== COPB2 (Coatomer subunit beta'), Canis lupus ==

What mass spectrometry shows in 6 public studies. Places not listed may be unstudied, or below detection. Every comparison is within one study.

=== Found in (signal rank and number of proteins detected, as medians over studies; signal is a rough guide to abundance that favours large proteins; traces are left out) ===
  mammary tumor — rank 240 of 2000 (1 study)
  MDCK cells (Canis lupus familiaris with Influenza A virus) — rank 360 of 1300 (1 study)
  endothelial colony-forming cells — rank 830 of 7200 (1 study)
  SI-6 cells (Canis lupus familiaris with Influenza A virus) — rank 380 of 1300 (1 study)

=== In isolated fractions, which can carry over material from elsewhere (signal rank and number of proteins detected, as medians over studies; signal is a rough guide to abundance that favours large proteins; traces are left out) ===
  dog uterine stromal cells, extracellular vesicles — rank 290 of 2200 (1 study)
  jejunum, mucus — rank 420 of 3500 (1 study)
  proximal colon, mucus — rank 460 of 3200 (1 study)
  duodenum, mucus — rank 480 of 3300 (1 study)
  ileum, mucus — rank 480 of 3100 (1 study)
  distal colon, mucus — rank 540 of 3600 (1 study)
  cecum, mucus — rank 600 of 2700 (1 study)

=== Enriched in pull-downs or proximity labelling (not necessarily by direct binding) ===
  OSBP-TurboID vs wild-type cells without TurboID, in streptavidin pull-downs from canine MDCK cells stably expressing OSBP-TurboID-HA vs streptavidin pull-downs from wild-type canine MDCK cells without TurboID: 6.8-fold (n=3)